Plasmodium falciparum PF3D7_1020100 (Dynein light chain roadblock)

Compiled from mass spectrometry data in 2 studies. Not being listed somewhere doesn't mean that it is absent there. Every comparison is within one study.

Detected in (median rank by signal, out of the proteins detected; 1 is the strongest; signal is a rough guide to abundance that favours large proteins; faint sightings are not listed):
- stage V gametocytes: #320 of 2300 (1 study)
- cultured cells: #1300 of 4100 (1 study)

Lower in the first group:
- GID1 knockout vs wild type [Plasmodium falciparum parasites in cultured human red blood cells, whole cell lysate]: 1.5× (n=5)
- GID2 knockout vs wild type [Plasmodium falciparum parasites in cultured human red blood cells, whole cell lysate]: 2.4× (n=5)
- GD1 knockout vs wild type, day 3 [Plasmodium falciparum gametocytes in cultured human red blood cells]: quantified only in WT day 3 (n=5)
- DPL deletion vs wild type, day 6 [Plasmodium falciparum IGP2 gametocytes in cultured human red blood cells]: 1.9× (n=4)
- DPL deletion vs wild type, day 9 [Plasmodium falciparum IGP2 gametocytes in cultured human red blood cells]: 2× (n=4)
- DPL deletion vs wild type, day 12 [Plasmodium falciparum IGP2 gametocytes in cultured human red blood cells]: 2.2× (n=4)